== Pre-mRNA-splicing factor CWC22 homolog (Cwc22), Mus musculus [Q8C5N3] ==

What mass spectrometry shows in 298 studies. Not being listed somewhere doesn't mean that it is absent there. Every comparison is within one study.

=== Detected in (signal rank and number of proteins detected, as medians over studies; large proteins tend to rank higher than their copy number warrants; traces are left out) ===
  MH22a cells | rank 620 of 6300 (1 study)
  activated CD4+ T cells | rank 760 of 4600 (2 studies, 640 to 870)
  naive CD4+ T cells | rank 760 of 4200 (2 studies, 690 to 820)
  N9 microglia | rank 1000 of 6300 (1 study)
  lymph node T cells | rank 1200 of 7000 (1 study)
  B16-F10 cells | rank 1300 of 7400 (1 study)
  Th2 cells | rank 1300 of 7200 (2 studies)
  NSC-34 cells | rank 1300 of 6300 (1 study)
  naive CD8+ T cells | rank 1200 of 4700 (2 studies)
  bone marrow inflammatory monocytes | rank 1500 of 6700 (1 study)
  Th17 cells | rank 1300 of 4600 (2 studies, 820 to 1700)
  induced regulatory T cells | rank 1200 of 3800 (1 study)
  cytotoxic T cells | rank 1700 of 6600 (5 studies, 1500 to 2500)
  muscle stem cells | rank 1800 of 6900 (1 study)
  LLC cells | rank 1600 of 5500 (1 study)
  T cells | rank 1700 of 6100 (3 studies, 1600 to 2300)
  CD4+ T cells | rank 1700 of 6600 (8 studies, middle half 1700 to 2200)
  activated B cells | rank 1900 of 7800 (2 studies, 1500 to 2300)
  spleen B cells | rank 1700 of 5900 (2 studies, 1600 to 1800)
  marginal zone B cells | rank 1500 of 4900 (1 study)
  splenic marginal zone B cells | rank 1500 of 4900 (1 study)
  blood progenitor cells | rank 2000 of 8300 (1 study)
  neural progenitor cells | rank 1600 of 4600 (2 studies, 1200 to 2000)
  somites | rank 2000 of 7500 (1 study)
  CD8+ T cells | rank 1900 of 6700 (12 studies, middle half 1500 to 2200)
  fibroblasts | rank 1900 of 6400 (2 studies, 1500 to 2200)
  B cells | rank 1900 of 6800 (2 studies, 1900 to 2000)
  embryo head | rank 2000 of 7400 (1 study)
  IMG microglial cells | rank 2100 of 7700 (2 studies, 1700 to 2400)
  late 2-cell embryo | rank 1700 of 5200 (2 studies, 1200 to 2300)
  ML-1 cells | rank 2000 of 7000 (1 study)
  colon epithelium (Mus musculus with Citrobacter rodentium) | rank 1900 of 6300 (1 study)
  anterior presomitic mesoderm | rank 2100 of 7500 (1 study)
  Ba/F3 cells | rank 1700 of 4900 (3 studies, 1700 to 1800)
  BMA3.1A7 cells | rank 1800 of 5500 (1 study)
  intestinal crypts | rank 1500 of 3800 (2 studies)
  posterior presomitic mesoderm | rank 2100 of 7400 (1 study)
  hematopoietic progenitor cells | rank 2000 of 6600 (1 study)
  immortalized bone marrow-derived macrophages | rank 1800 of 5100 (3 studies, 1300 to 2300)
  microglia | rank 2100 of 7200 (4 studies, 1600 to 3500)
  spinal cord macrophages | rank 2300 of 8400 (1 study)
  natural killer cells | rank 1800 of 4600 (1 study)
  T-cell blasts | rank 1700 of 4100 (1 study)
  kidney medullary cells | rank 1700 of 4200 (1 study)
  embryonic stem cells | rank 1900 of 5200 (21 studies, middle half 1700 to 2600)
  blood basophils | rank 1600 of 3700 (1 study)
  CGR8 cells | rank 2100 of 6000 (1 study)
  hepatoma cells | rank 2500 of 8600 (1 study)
  activated splenocytes | rank 2000 of 5000 (1 study)
  gastruloids | rank 2000 of 5000 (1 study)
  blastocyst | rank 2000 of 5200 (2 studies, 1400 to 2700)
  AML cells | rank 2100 of 5600 (1 study)
  cortical astrocytes | rank 2300 of 6500 (1 study)
  spermatogonia | rank 2200 of 5900 (2 studies, 2000 to 2400)
  lineage-negative bone marrow cells | rank 1800 of 4000 (1 study)
  RAW264.7 cells | rank 2100 of 5300 (3 studies, 950 to 3200)
  nucleus accumbens | rank 2100 of 5400 (1 study)
  neocortex | rank 2100 of 5100 (1 study)
  mIMCD-3 cells | rank 2100 of 5100 (2 studies)
  bone marrow monocytes | rank 1900 of 4100 (1 study)
  colon epithelial cells | rank 2500 of 6800 (3 studies, 2100 to 3400)
  J774A.1 cells | rank 2300 of 5900 (1 study)
  cerebellum | rank 2200 of 5100 (2 studies, 870 to 3400)
  thymus | rank 2700 of 7900 (2 studies, 2200 to 3300)
  pluripotent stem cells | rank 2600 of 7000 (1 study)
  kidney tubules | rank 2400 of 6100 (2 studies, 2000 to 2900)
  Pfa1 embryonic fibroblasts | rank 1700 of 2800 (1 study)
  embryo | rank 2400 of 5700 (1 study)
  B16 cells | rank 2400 of 5600 (1 study)
  Neuro-2a cells | rank 2700 of 6900 (3 studies, 2400 to 2700)
  MutuDC cells | rank 2600 of 6400 (1 study)
  testis | rank 2900 of 7800 (4 studies, 1900 to 5300)
  hepatocytes | rank 2800 of 7100 (2 studies, 2500 to 3100)
  inhibitory forebrain neurons | rank 2100 of 3800 (1 study)
  spermatocytes | rank 2800 of 7000 (1 study)
  glomeruli | rank 3300 of 9700 (1 study)
  bone marrow pro/pre-B cells | rank 2200 of 4200 (1 study)
  ileum | rank 2600 of 6100 (1 study)
  neural stem cells | rank 2200 of 4000 (3 studies, 1800 to 2500)
  lung adenocarcinoma cells | rank 2500 of 5500 (1 study)
  distal colon | rank 2600 of 6000 (1 study)
  forebrain excitatory neurons | rank 2300 of 4700 (1 study)
  proximal colon | rank 2700 of 5900 (1 study)
  pancreas | rank 3000 of 7400 (2 studies, 1900 to 4200)
  spleen T cells | rank 2000 of 3300 (1 study)
  spleen | rank 3100 of 7800 (8 studies, middle half 2700 to 3700)
  LM3 cells | rank 2700 of 5800 (1 study)
  bone marrow neutrophils | rank 2300 of 4200 (1 study)
  spinal cord neural stem cells | rank 2600 of 5400 (1 study)
  embryonic fibroblasts | rank 2900 of 6400 (17 studies, middle half 2100 to 3600)
  primary myoblasts | rank 2600 of 5000 (2 studies, 2300 to 2800)
  striatum | rank 3400 of 8800 (1 study)
  E0771 cells | rank 2800 of 6000 (1 study)
  round spermatids | rank 2800 of 6100 (2 studies, 2400 to 3300)
  BV-2 cells | rank 2900 of 6200 (3 studies, 1600 to 3500)
  intestinal organoids | rank 2700 of 5300 (2 studies, 2100 to 3200)
  head | rank 2800 of 5800 (1 study)
  GT1-7 cells | rank 2400 of 4200 (1 study)
  granulosa cells | rank 2100 of 3200 (1 study)
  bEnd.3 cells | rank 2800 of 5600 (1 study)
  NIH-3T3 cells | rank 2700 of 5300 (6 studies, 1900 to 3600)
  MII oocytes | rank 2700 of 5200 (2 studies, 2300 to 3100)
  immortalized macrophages | rank 2600 of 4900 (1 study)
  Hepa 1-6 cells | rank 3000 of 6100 (2 studies, 2800 to 3100)
  MEF cells | rank 2800 of 5100 (1 study)
  femur | rank 3100 of 6200 (1 study)
  late 1-cell embryo | rank 2900 of 5200 (2 studies, 2400 to 3300)
  Paneth cells (Mus musculus with Salmonella enterica) | rank 2700 of 4600 (1 study)
  C2C12 cells | rank 3100 of 6100 (2 studies, 2700 to 3500)
  Paneth cells | rank 2700 of 4600 (1 study)
  lung fibroblasts | rank 3400 of 7100 (1 study)
  lung | rank 3500 of 7300 (8 studies, middle half 3000 to 3800)
  bone marrow-derived macrophages | rank 3200 of 6300 (6 studies, 2100 to 4300)
  Hoxb8 progenitor cells | rank 2800 of 4800 (1 study)
  blood myeloid cells | rank 3200 of 6000 (1 study)
  preosteoclasts | rank 3100 of 5600 (1 study)
  pancreatic islets | rank 3500 of 7200 (2 studies, 3400 to 3600)
  colon (Mus musculus with Citrobacter rodentium) | rank 2900 of 4700 (1 study)
  preMegE bone marrow progenitors | rank 2700 of 4200 (1 study)
  cerebral cortex | rank 3900 of 8600 (1 study)
  small cell lung cancer cells | rank 3200 of 5700 (1 study)
  paw skin | rank 3500 of 6900 (2 studies, 3500 to 3600)
  tenocytes | rank 3300 of 6200 (1 study)
  cortical neurons | rank 3100 of 5500 (4 studies, 2900 to 3500)
  cancer-associated fibroblasts | rank 3200 of 5500 (1 study)
  ovary | rank 3600 of 6900 (2 studies, 3000 to 4100)
  pelvis | rank 3400 of 6100 (1 study)
  spinal cord stem cell cultures | rank 3800 of 7700 (1 study)
  cortical neurons (Mus musculus with West Nile virus) | rank 3000 of 4800 (1 study)
  heart | rank 3400 of 6000 (2 studies, 2100 to 4600)
  lung tumor | rank 3100 of 5000 (2 studies, 2400 to 3700)
  γδT17 cells | rank 3400 of 6100 (1 study)
  brain endothelial cells | rank 2900 of 4300 (2 studies, 2100 to 3600)
  forearm bone | rank 3600 of 6400 (1 study)
  preCFU-E bone marrow progenitors | rank 3000 of 4400 (1 study)
  forebrain | rank 3900 of 7600 (1 study)
  pancreatic cancer organoids | rank 3300 of 5100 (1 study)
  pancreatic epithelial cells | rank 3400 of 5400 (1 study)
  liver | rank 3800 of 6500 (24 studies, middle half 3200 to 4500)
  pancreatic cancer cells | rank 4000 of 7100 (1 study)
  kidney | rank 4300 of 8100 (4 studies, 3400 to 4600)
  mini-oocytes | rank 3800 of 6000 (1 study)
  stomach | rank 4300 of 8000 (2 studies, 3600 to 5000)
  retina | rank 3800 of 6100 (5 studies, 1800 to 4900)
  colon | rank 4600 of 8800 (3 studies, 4200 to 4700)
  skin fibroblasts | rank 3700 of 5400 (1 study)
  thoracic aorta | rank 4400 of 7900 (1 study)
  brown adipose tissue | rank 4100 of 6600 (2 studies, 3200 to 5000)
  small intestine | rank 4200 of 6900 (1 study)
  intestinal epithelial cells | rank 4300 of 7300 (1 study)
  kidney glomerulus | rank 4800 of 8800 (1 study)
  cardiac outflow tract | rank 4100 of 6200 (1 study)
  cultured microglia | rank 4500 of 7000 (1 study)
  subcutaneous adipose tissue | rank 5000 of 8700 (1 study)
  visceral adipose tissue | rank 5100 of 8700 (1 study)
  intestine | rank 4900 of 7800 (2 studies, 4600 to 5200)
  primary neurons | rank 5300 of 9200 (1 study)
  splenic red pulp macrophages | rank 4500 of 6400 (1 study)
  brain | rank 5400 of 8600 (4 studies, 4800 to 6500)
  hippocampal neurons | rank 5500 of 8000 (1 study)
  MIN6 cells | rank 5600 of 8300 (1 study)

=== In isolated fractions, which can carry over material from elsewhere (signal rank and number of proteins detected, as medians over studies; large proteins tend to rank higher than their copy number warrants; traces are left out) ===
  pluripotent stem cells, chromatin | rank 580 of 5600 (1 study)
  forebrain excitatory neurons, nucleus | rank 410 of 2100 (1 study)
  liver, pericentric heterochromatin | rank 440 of 2100 (1 study)
  embryonic stem cells, chromatin | rank 570 of 3400 (6 studies, 420 to 700)
  embryonic stem cells, nuclear extract | rank 660 of 3800 (1 study)
  early differentiated embryonic stem cells, chromatin | rank 730 of 4200 (1 study)
  embryonic stem cells, mitotic chromosomes | rank 720 of 3100 (1 study)
  liver, nucleus | rank 680 of 2800 (1 study)
  bone marrow, cytoplasm | rank 1100 of 7300 (1 study)
  embryonic stem cells, nucleus | rank 1100 of 5400 (2 studies, 1000 to 1100)
  epiblast stem cells, chromatin | rank 930 of 4000 (1 study)
  bone marrow, membranes | rank 2100 of 8900 (1 study)

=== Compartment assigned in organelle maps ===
  nucleus, non-chromatin | E14TG2a cells

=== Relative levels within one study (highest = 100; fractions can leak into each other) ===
  late 2-cell embryo 100, 8-cell embryo 96, blastocyst 92, 4-cell embryo 82, down to late 1-cell embryo 39
  microglia 100, BV-2 cells 39, cultured microglia 18

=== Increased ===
  day 3 vs day 0 of reprogramming, wild-type, in mouse embryonic fibroblasts and early iPSC colonies during reprogramming with Yamanaka factors: 1.6-fold (n=3)
  LPS (6 h) vs untreated, in MARCKS knockout cells, in immortalized mouse macrophages with CRISPR MARCKS knockout: 1.8-fold (n=3)
  late 2-cell embryo vs late 1-cell embryo, in mouse oocytes and preimplantation embryos: 2.5-fold (n=3)
  siRNA knockdown vs negative control siRNA, in cultured NG2-positive pericytes from mouse skin: 1.6-fold (n=3)
  spared nerve injury vs sham surgery, 14 days after, in sciatic nerve of 4-week-old male mice: 1.5-fold (n=6)

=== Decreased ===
  Compound 27 Elovl1 inhibitor (5 days) vs vehicle, in cytoplasmic fraction of bone marrow cells from INR leukemic mice co-cultured with bone marrow endothelial cells: 1.7-fold (n=3)
  4 weeks vs 1 week of age, in brain of C57BL/6J mice: 1.8-fold (n=9)
  DSS colitis day 10 vs healthy, in decellularized extracellular matrix of colon from mice: 2-fold (n=5)
  Ctu1 knockout vs control, both with 50 nM rapamycin, in mouse EPP2 pancreatic cancer cells with doxycycline-induced Cas9: 1.6-fold (n=5)
  Elp3 knockout vs control, both with 50 nM rapamycin, in mouse EPP2 pancreatic cancer cells with doxycycline-induced Cas9: 1.7-fold (n=5)
  50 nM rapamycin (40 h) vs DMSO in Ctu1 knockout cells, in mouse EPP2 pancreatic cancer cells with doxycycline-induced Cas9: 1.5-fold (n=5)
  day 4 neutrophils vs day 0 progenitors, control cells, in neutrophils differentiated from mouse Hoxb8 cells for 4 days vs mouse Hoxb8 cell-derived progenitors, before differentiation: 3-fold (n=3)
  IL-4 vs untreated, in cultured primary mouse mast cells: 1.6-fold (n=4)
  lean-mouse adipocyte EVs (SEC) vs vehicle, in SILAC heavy-labelled mouse MIN6 insulinoma cells: 1.6-fold (n=4)
  postnatal day 10 vs day 5, in oocytes isolated from mouse ovaries: 2.9-fold (n=6)
  beta-cell Vps41 knockout vs floxed control, in pancreatic islets of female mice: 2.2-fold (n=3)

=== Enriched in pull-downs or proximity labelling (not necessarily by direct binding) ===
  CD5-OST pull-down vs wild-type control pull-down, anti-CD3 and anti-CD4 stimulation for 30 s, in Strep-Tactin pull-downs from short-term expanded primary CD4+ T cells of mice: quantified only in CD5 30 s (n=3)
  CD5-OST pull-down vs wild-type control pull-down, anti-CD3 and anti-CD4 stimulation for 120 s, in Strep-Tactin pull-downs from short-term expanded primary CD4+ T cells of mice: quantified only in CD5 120 s (n=3)
  CD5-OST pull-down vs wild-type control pull-down, anti-CD3 and anti-CD4 stimulation for 300 s, in Strep-Tactin pull-downs from short-term expanded primary CD4+ T cells of mice: quantified only in CD5 300 s (n=3)
  CD5-OST pull-down vs wild-type control pull-down, pervanadate for 300 s, in Strep-Tactin pull-downs from short-term expanded primary CD4+ T cells of mice: quantified only in CD5 pervanadate (n=3)
  ADNP2-Avi-3xFLAG pull-down vs untagged parental control, in streptavidin pull-downs from mouse embryonic stem cells: 2.6-fold (n=3)
  anti-ARGLU1 pull-down vs IgG, both dexamethasone-treated, in RIME antibody pull-downs from mouse Neuro-2a cells: 67-fold (n=2)
  MCM2-TurboID pull-down vs control, in streptavidin pull-downs of biotinylated proteins from S-phase synchronized mouse NIH3T3 cells: 5.9-fold (n=2)
  POLE3-TurboID pull-down vs control, in streptavidin pull-downs of biotinylated proteins from S-phase synchronized mouse NIH3T3 cells: 12-fold (n=2)
  POLE4-TurboID pull-down vs control, in streptavidin pull-downs of biotinylated proteins from S-phase synchronized mouse NIH3T3 cells: 2.1-fold (n=2)
  Anxa1-Cre APEX2 pull-down vs Cre-negative control, Lrrk2 G2019S vehicle, in streptavidin pull-downs of APEX2-biotinylated proteins from the substantia nigra pars compacta of adult mice with Anxa1-Cre-targeted dopamine neurons: 4.8-fold (n=3)

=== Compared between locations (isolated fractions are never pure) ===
  brain capillary fraction vs whole brain lysate, in Mus musculus: 4.5-fold higher (n=4)
  kidney vs liver, ZT4, in Mus musculus nuclear extract: 2.3-fold lower (n=3)
  kidney vs liver, ZT7, in Mus musculus nuclear extract: 2.3-fold lower (n=3)
  lung vs liver, ZT7, in Mus musculus nuclear extract: 2.8-fold lower (n=3)
  nucleus vs whole cell input, in mouse neural stem cells: 1.9-fold higher (n=4)
  nucleus vs cytosol, in mouse neural stem cells: 1.6-fold higher (n=4)
  outer nuclear layer vs photoreceptor segments, in control mice, in Mus musculus: 1.9-fold higher (n=6)
  TIS vs parental cell lysate, in Mus musculus T-cell blasts: quantified only in CD4 T cells (n=3)
  exosomes vs parental cell lysate, in Mus musculus T-cell blasts: 15-fold lower (n=3)
  exosomes vs parental cell lysate, in Mus musculus T-cell blasts: 5.8-fold lower (n=3)

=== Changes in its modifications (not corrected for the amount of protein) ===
  S27 phosphorylation (Q8C5N3): JAK2 V617F vs wild-type JAK2, both untreated, in mouse Ba/F3 pro-B cells expressing JAK2: 1.6-fold lower (n=4)
  S38 phosphorylation (Q8C5N3): JAK2 V617F vs wild-type JAK2, both untreated, in mouse Ba/F3 pro-B cells expressing JAK2: quantified only in WT untreated (n=4)
  S38 phosphorylation (Q8C5N3): EPO vs untreated, wild-type JAK2, in mouse Ba/F3 pro-B cells expressing JAK2: 6.4-fold lower (n=4)
  S38 phosphorylation (Q8C5N3): ruxolitinib and EPO vs EPO alone, wild-type JAK2, in mouse Ba/F3 pro-B cells expressing JAK2: 1.6-fold higher (n=4)
  S829 phosphorylation (Q8C5N3): insulin (100 nM, 10 min) vs no insulin, in control cells, in mouse 3T3-L1 adipocytes differentiated in culture: 1.5-fold higher (n=6)
  S829 phosphorylation (Q8C5N3): insulin (100 nM, 10 min) vs no insulin, in TNF-treated cells, in mouse 3T3-L1 adipocytes differentiated in culture: 1.8-fold higher (n=4)
  S829 phosphorylation (Q8C5N3): chronic insulin vs untreated, both insulin-stimulated, in mouse 3T3-L1 adipocytes differentiated in culture: 1.6-fold lower (n=4)
  S829 phosphorylation (Q8C5N3): ruxolitinib and EPO vs EPO alone, wild-type JAK2, in mouse Ba/F3 pro-B cells expressing JAK2: 1.5-fold lower (n=4)
  S829 phosphorylation (Q8C5N3): quizartinib (24 h) vs untreated, in mouse Ba/F3 cells expressing FLT3-ITD with the insertion in the juxtamembrane domain: 2.5-fold lower (n=4)
  S831 phosphorylation (Q8C5N3): dexamethasone vs untreated, both unstimulated, in mouse 3T3-L1 adipocytes differentiated in culture: 1.7-fold higher (n=4)
  S831 phosphorylation (Q8C5N3): JAK2 V617F vs wild-type JAK2, both untreated, in mouse Ba/F3 pro-B cells expressing JAK2: 2.1-fold lower (n=4)
  S831 phosphorylation (Q8C5N3): EPO vs untreated, wild-type JAK2, in mouse Ba/F3 pro-B cells expressing JAK2: 2.4-fold lower (n=4)
  S831 phosphorylation (Q8C5N3): HBSS starvation (1 h) vs fed DMEM, in ULK1-re-expressing cells, in ULK1/ULK2 double knockout mouse embryonic fibroblasts: 6.9-fold higher (n=5)
  S91 phosphorylation (Q8C5N3): JAK2 V617F vs wild-type JAK2, both untreated, in mouse Ba/F3 pro-B cells expressing JAK2: 4.2-fold lower (n=4)
  S93 phosphorylation (Q8C5N3): JAK2 V617F vs wild-type JAK2, both untreated, in mouse Ba/F3 pro-B cells expressing JAK2: 2.7-fold lower (n=4)
  S97 phosphorylation (Q8C5N3): JAK2 V617F vs wild-type JAK2, both untreated, in mouse Ba/F3 pro-B cells expressing JAK2: 3.1-fold lower (n=4)